Sypl2 – Synaptophysin-like protein 2, Mus musculus

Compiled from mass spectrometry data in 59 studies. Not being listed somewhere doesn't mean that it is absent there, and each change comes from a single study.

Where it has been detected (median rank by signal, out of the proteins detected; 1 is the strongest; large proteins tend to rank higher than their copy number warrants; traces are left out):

extensor digitorum longus muscle; #200 of 3400 (2 studies, 140 to 260)
tibialis anterior muscle; #220 of 1900 (4 studies, 180 to 420)
triceps brachii muscle; #230 of 2000 (1 study)
gastrocnemius muscle; #280 of 2700 (7 studies, 110 to 650)
quadriceps muscle; #320 of 3100 (3 studies, 290 to 800)
skeletal muscle; #380 of 3000 (14 studies, middle half 270 to 630)
skeletal muscle fibers; #270 of 1500 (3 studies, 220 to 640)
rectus femoris muscle; #450 of 2700 (1 study)
soleus muscle; #470 of 2700 (9 studies, middle half 420 to 870)
flexor digitorum brevis muscle; #470 of 1700 (1 study)
diaphragm; #1400 of 6100 (1 study)
muscle; #1200 of 3500 (3 studies, 430 to 1400)
ear dermis; #940 of 2000 (1 study)
back skin dermis; #1300 of 1900 (1 study)
brown adipose tissue; #2600 of 5200 (6 studies, 1300 to 5100)
kidney; #3400 of 6300 (2 studies, 3200 to 3600)
kidney tubules; #4000 of 6100 (2 studies, 3800 to 4100)

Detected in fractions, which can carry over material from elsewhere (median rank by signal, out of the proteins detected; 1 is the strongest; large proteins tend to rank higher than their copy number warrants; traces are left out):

skeletal muscle, soluble fraction; #230 of 3100 (1 study)
skeletal muscle, integral membranes; #230 of 1100 (1 study)
skeletal muscle, myofibrillar fraction; #270 of 1100 (1 study)
gastrocnemius muscle, soluble fraction; #820 of 4300 (1 study)

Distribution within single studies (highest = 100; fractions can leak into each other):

skeletal muscle 100
sciatic nerve 100, paw skin 88

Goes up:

methyl beta-cyclodextrin (24 h) vs vehicle — membrane fraction of bone marrow cells from INR leukemic mice cultured ex vivo — 2.3× (n=3)

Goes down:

COX10 knockout vs wild type — gastrocnemius muscle of adult male mice — 2.1× (n=3)
cerulein-induced acute pancreatitis vs sham — pancreas of mice — 2.4× (n=6)

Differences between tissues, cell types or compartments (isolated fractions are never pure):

type IIb vs type I fibers — myosin-heavy-chain-immunolabeled, laser-microdissected skeletal muscle fibers from soleus and tibialis anterior of wild-type mice — 2.6× higher (n=15)
type IIx vs type I fibers — myosin-heavy-chain-immunolabeled, laser-microdissected skeletal muscle fibers from soleus and tibialis anterior of wild-type mice — 1.7× higher (n=13)

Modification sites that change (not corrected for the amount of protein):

S6 phosphorylation (O89104): pilocarpine-induced status epilepticus vs mock treatment, both 4 h after, diazepam given to both — hippocampus of adult male C57BL/6N mice — 1.5× lower (n=4)